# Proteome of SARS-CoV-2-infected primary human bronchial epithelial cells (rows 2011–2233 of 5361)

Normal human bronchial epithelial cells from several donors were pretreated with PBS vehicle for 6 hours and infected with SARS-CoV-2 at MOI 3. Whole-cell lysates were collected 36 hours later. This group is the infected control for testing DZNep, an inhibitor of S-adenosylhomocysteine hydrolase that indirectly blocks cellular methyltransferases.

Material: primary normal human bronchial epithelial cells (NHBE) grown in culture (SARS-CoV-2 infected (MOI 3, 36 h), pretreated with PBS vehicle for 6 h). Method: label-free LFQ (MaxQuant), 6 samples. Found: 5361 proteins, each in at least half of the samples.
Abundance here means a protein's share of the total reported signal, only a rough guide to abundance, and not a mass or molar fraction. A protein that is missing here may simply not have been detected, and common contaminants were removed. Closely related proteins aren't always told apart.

gene_name,description,amount (ppm)
RSL1D1,Ribosomal L1 domain-containing protein 1,39
SF3B4,Splicing factor 3B subunit 4,39
MTX2,Metaxin-2,39
NUP133,Nuclear pore complex protein Nup133,39
SDF2L1,Stromal cell-derived factor 2-like protein 1,39
CLASP1,CLIP-associating protein 1,39
TRMT112,Multifunctional methyltransferase subunit TRM112-like protein,39
SORBS3,Vinexin,38
PCYT2,Ethanolamine-phosphate cytidylyltransferase,38
ARHGAP5,Rho GTPase-activating protein 5,38
DLG5,Disks large homolog 5,38
YLPM1,YLP motif-containing protein 1,38
DDHD2,Triacylglycerol hydrolase DDHD2,38
CDKN2A,Cyclin-dependent kinase inhibitor 2A,38
EEF1E1,Eukaryotic translation elongation factor 1 epsilon-1,38
HEPHL1,Ferroxidase HEPHL1,38
DAP,Death-associated protein 1,38
NDUFA5,NADH dehydrogenase [ubiquinone] 1 alpha subcomplex subunit 5,38
FAHD1,"Oxaloacetate tautomerase FAHD1, mitochondrial",38
TNFAIP3,Tumor necrosis factor alpha-induced protein 3,38
CCDC22,Coiled-coil domain-containing protein 22,38
ABCD3,ATP-binding cassette sub-family D member 3,38
PUM1,Pumilio homolog 1,38
DLGAP4,Disks large-associated protein 4,38
PELO,Protein pelota homolog,38
KLK5,Kallikrein-5,38
ARF5,ADP-ribosylation factor 5,38
CBX3,Chromobox protein homolog 3,38
SIPA1L1,Signal-induced proliferation-associated 1-like protein 1,38
OTUD4,OTU domain-containing protein 4,38
LIMK2,LIM domain kinase 2,38
PITHD1,PITH domain-containing protein 1,37
NDE1,Nuclear distribution protein nudE homolog 1,37
KIF13B,Kinesin-like protein KIF13B,37
M6PR,Cation-dependent mannose-6-phosphate receptor,37
PLCG1,"1-phosphatidylinositol 4,5-bisphosphate phosphodiesterase gamma-1",37
TMEM33,Transmembrane protein 33,37
SNRPA1,U2 small nuclear ribonucleoprotein A',37
RNF31,E3 ubiquitin-protein ligase RNF31,37
ACAT1,"Acetyl-CoA acetyltransferase, mitochondrial",37
MXRA7,Matrix-remodeling-associated protein 7,37
USP10,Ubiquitin carboxyl-terminal hydrolase 10,37
FAH,Fumarylacetoacetase,37
SMTN,Smoothelin,37
RRAGC,Ras-related GTP-binding protein C,37
NAXE,NAD(P)H-hydrate epimerase,37
RRP12,RRP12-like protein,37
ARL6IP1,ADP-ribosylation factor-like protein 6-interacting protein 1,37
GATD3,"Glutamine amidotransferase-like class 1 domain-containing protein 3, mitochondrial",37
HDAC7,Histone deacetylase 7,37
PRPF4,U4/U6 small nuclear ribonucleoprotein Prp4,37
SEMA7A,Semaphorin-7A,37
ME2,"NAD-dependent malic enzyme, mitochondrial",37
WDR18,WD repeat-containing protein 18,37
RABGAP1,Rab GTPase-activating protein 1,37
SLC39A7,Zinc transporter SLC39A7,37
POP1,Ribonucleases P/MRP protein subunit POP1,36
LAMA5,Laminin subunit alpha-5,36
OGT,UDP-N-acetylglucosamine--peptide N-acetylglucosaminyltransferase 110 kDa subunit,36
NOLC1,Nucleolar and coiled-body phosphoprotein 1,36
FRYL,Protein furry homolog-like,36
GALNT7,N-acetylgalactosaminyltransferase 7,36
CD109,CD109 antigen,36
AIP,AH receptor-interacting protein,36
ARHGEF7,Rho guanine nucleotide exchange factor 7,36
PPIL1,Peptidyl-prolyl cis-trans isomerase-like 1,36
PELP1,"Proline-, glutamic acid- and leucine-rich protein 1",36
ZFP36L2,mRNA decay activator protein ZFP36L2,36
RBM3,RNA-binding protein 3,36
UBE2O,(E3-independent) E2 ubiquitin-conjugating enzyme,36
PLP2,Proteolipid protein 2,36
QDPR,Dihydropteridine reductase,36
PPME1,Protein phosphatase methylesterase 1,36
SEL1L,Protein sel-1 homolog 1,36
HP1BP3,Heterochromatin protein 1-binding protein 3,36
CCDC93,Coiled-coil domain-containing protein 93,36
DVL1,Segment polarity protein dishevelled homolog DVL-1,36
UQCRB,Cytochrome b-c1 complex subunit 7,36
PPP4C,Serine/threonine-protein phosphatase 4 catalytic subunit,36
PRPS1,Ribose-phosphate pyrophosphokinase 1,36
UBAP2,Ubiquitin-associated protein 2,36
ANKS1A,Ankyrin repeat and SAM domain-containing protein 1A,36
ARFGAP1,ADP-ribosylation factor GTPase-activating protein 1,36
RAVER1,Ribonucleoprotein PTB-binding 1,36
HLA-C,"HLA class I histocompatibility antigen, C alpha chain",36
SRSF10,Serine/arginine-rich splicing factor 10,36
PDE12,"2',5'-phosphodiesterase 12",36
COA3,"Cytochrome c oxidase assembly factor 3 homolog, mitochondrial",36
PPP3R1,Calcineurin subunit B type 1,36
PRPF6,Pre-mRNA-processing factor 6,36
SNCA,Alpha-synuclein,36
HOOK3,Protein Hook homolog 3,36
VWA5A,von Willebrand factor A domain-containing protein 5A,35
TMED4,Transmembrane emp24 domain-containing protein 4,35
PMPCB,Mitochondrial-processing peptidase subunit beta,35
FNBP1L,Formin-binding protein 1-like,35
PCNA,Proliferating cell nuclear antigen,35
FAM83G,Protein FAM83G,35
SCYL2,SCY1-like protein 2,35
PIR,Pirin,35
HEBP1,Heme-binding protein 1,35
HACD3,Very-long-chain (3R)-3-hydroxyacyl-CoA dehydratase 3,35
EXOC3,Exocyst complex component 3,35
PNPT1,"Polyribonucleotide nucleotidyltransferase 1, mitochondrial",35
KLK10,Kallikrein-10,35
ALOX15B,Polyunsaturated fatty acid lipoxygenase ALOX15B,35
LSM12,Protein LSM12,35
MIA3,Transport and Golgi organization protein 1 homolog,35
MARCKSL1,MARCKS-related protein,35
ANKFY1,Rabankyrin-5,35
POFUT2,GDP-fucose protein O-fucosyltransferase 2,35
PRKAR1A,cAMP-dependent protein kinase type I-alpha regulatory subunit,35
NASP,Nuclear autoantigenic sperm protein,35
PLPBP,Pyridoxal phosphate homeostasis protein,35
VPS45,Vacuolar protein sorting-associated protein 45,35
KGD4,Alpha-ketoglutarate dehydrogenase component 4,34
PTRH2,"Peptidyl-tRNA hydrolase 2, mitochondrial",34
CELF1,CUGBP Elav-like family member 1,34
PRNP,Major prion protein,34
SERPINB9,Serpin B9,34
H1-0,Histone H1.0,34
GALNT5,Polypeptide N-acetylgalactosaminyltransferase 5,34
SMARCC1,SWI/SNF complex subunit SMARCC1,34
CUL4B,Cullin-4B,34
DHX29,ATP-dependent RNA helicase DHX29,34
MCAM,Cell surface glycoprotein MUC18,34
TRADD,Tumor necrosis factor receptor type 1-associated DEATH domain protein,34
GDF15,Growth/differentiation factor 15,34
RAPH1,Ras-associated and pleckstrin homology domains-containing protein 1,34
CSTF1,Cleavage stimulation factor subunit 1,34
CDC42EP1,Cdc42 effector protein 1,34
SLFN5,Schlafen family member 5,34
ZC3H11A,Zinc finger CCCH domain-containing protein 11A,34
PBXIP1,Pre-B-cell leukemia transcription factor-interacting protein 1,34
AP3S1,AP-3 complex subunit sigma-1,34
ERGIC3,Endoplasmic reticulum-Golgi intermediate compartment protein 3,34
DNAJC8,DnaJ homolog subfamily C member 8,34
ASNS,Asparagine synthetase [glutamine-hydrolyzing],34
PRKCI,Protein kinase C iota type,34
FAM83A,Protein FAM83A,34
VTA1,Vacuolar protein sorting-associated protein VTA1 homolog,34
PDP1,"[Pyruvate dehydrogenase [acetyl-transferring]]-phosphatase 1, mitochondrial",34
ATP1B1,Sodium/potassium-transporting ATPase subunit beta-1,34
ASL,Argininosuccinate lyase,34
CC2D1A,Coiled-coil and C2 domain-containing protein 1A,34
SAE1,SUMO-activating enzyme subunit 1,34
TP53BP1,TP53-binding protein 1,34
GTF2F2,General transcription factor IIF subunit 2,34
SART3,"Spliceosome associated factor 3, U4/U6 recycling protein",34
CDCP1,CUB domain-containing protein 1,34
MAP2K3,Dual specificity mitogen-activated protein kinase kinase 3,34
ERLIN2,Erlin-2,33
PIGS,GPI-anchor transamidase component PIGS,33
SNX18,Sorting nexin-18,33
MCCC2,"Methylcrotonoyl-CoA carboxylase beta chain, mitochondrial",33
TNPO3,Transportin-3,33
SNRPC,U1 small nuclear ribonucleoprotein C,33
RPE,Ribulose-phosphate 3-epimerase,33
SLC35F6,Solute carrier family 35 member F6,33
UBTF,Nucleolar transcription factor 1,33
ASCC2,Activating signal cointegrator 1 complex subunit 2,33
UACA,Uveal autoantigen with coiled-coil domains and ankyrin repeats,33
SRSF11,Serine/arginine-rich splicing factor 11,33
PLEK2,Pleckstrin-2,33
GNPDA1,Glucosamine-6-phosphate deaminase 1,33
TNFAIP2,Tumor necrosis factor alpha-induced protein 2,33
ZC3H14,Zinc finger CCCH domain-containing protein 14,33
ITGB8,Integrin beta-8,33
KIFBP,KIF-binding protein,33
MRPL13,Large ribosomal subunit protein uL13m,33
MAP1B,Microtubule-associated protein 1B,33
TXNDC9,Thioredoxin domain-containing protein 9,33
DCTD,Deoxycytidylate deaminase,33
WASHC5,WASH complex subunit 5,33
NDUFV3,"NADH dehydrogenase [ubiquinone] flavoprotein 3, mitochondrial",33
PATJ,InaD-like protein,33
DCTN4,Dynactin subunit 4,33
DLAT,"Dihydrolipoyllysine-residue acetyltransferase component of pyruvate dehydrogenase complex, mitochondrial",32
NDUFB10,NADH dehydrogenase [ubiquinone] 1 beta subcomplex subunit 10,32
COPS5,COP9 signalosome complex subunit 5,32
RBBP9,Serine hydrolase RBBP9,32
TAOK3,Serine/threonine-protein kinase TAO3,32
PLS1,Plastin-1,32
BCL2L2,Bcl-2-like protein 2,32
LYAR,Cell growth-regulating nucleolar protein,32
RICTOR,Rapamycin-insensitive companion of mTOR,32
PLRG1,Pleiotropic regulator 1,32
SSR1,Translocon-associated protein subunit alpha,32
NUDT2,Bis(5'-nucleosyl)-tetraphosphatase [asymmetrical],32
KIF1B,Kinesin-like protein KIF1B,32
MMP14,Matrix metalloproteinase-14,32
ACTR10,Actin-related protein 10,32
CASP1,Caspase-1,32
POLR2H,"DNA-directed RNA polymerases I, II, and III subunit RPABC3",32
PTCD3,Small ribosomal subunit protein mS39,32
NIBAN1,Protein Niban 1,32
DHX36,ATP-dependent DNA/RNA helicase DHX36,32
MRTO4,mRNA turnover protein 4 homolog,32
CHMP4A,Charged multivesicular body protein 4a,32
NEK7,Serine/threonine-protein kinase Nek7,32
TAPBP,Tapasin,32
STK11IP,Serine/threonine-protein kinase 11-interacting protein,32
TMEM165,Putative divalent cation/proton antiporter TMEM165,32
SETD7,Histone-lysine N-methyltransferase SETD7,32
DCUN1D1,DCN1-like protein 1,32
FNDC3B,Fibronectin type III domain-containing protein 3B,32
MINK1,Misshapen-like kinase 1,32
MAP1S,Microtubule-associated protein 1S,32
MRPL37,Large ribosomal subunit protein mL37,32
LAMB1,Laminin subunit beta-1,32
POLDIP2,Polymerase delta-interacting protein 2,32
SLPI,Antileukoproteinase,32
CPT2,"Carnitine O-palmitoyltransferase 2, mitochondrial",31
TOM1L1,TOM1-like protein 1,31
AMPD3,AMP deaminase 3,31
EPS15,Epidermal growth factor receptor substrate 15,31
UQCR10,Cytochrome b-c1 complex subunit 9,31
FAHD2A/FAHD2B,"Oxaloacetate tautomerase FAHD2A, mitochondrial",31
LPCAT2,Lysophosphatidylcholine acyltransferase 2,31
ECH1,"Delta(3,5)-Delta(2,4)-dienoyl-CoA isomerase, mitochondrial",31
PPP6R1,Serine/threonine-protein phosphatase 6 regulatory subunit 1,31
NDUFS6,"NADH dehydrogenase [ubiquinone] iron-sulfur protein 6, mitochondrial",31
TOR1B,Torsin-1B,31